== SETD3 (protein-histidine N-methyltransferase), Bos taurus [A0A3Q1MF12] ==

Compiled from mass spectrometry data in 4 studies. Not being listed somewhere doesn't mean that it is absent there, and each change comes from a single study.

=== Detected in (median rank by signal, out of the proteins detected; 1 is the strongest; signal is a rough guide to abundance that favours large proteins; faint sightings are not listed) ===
granulosa cells  #1200 of 4100 (1 study)
kidney  #1900 of 5200 (1 study)
myoblasts  #2600 of 4800 (1 study)
arcuate nucleus  #2600 of 4300 (1 study)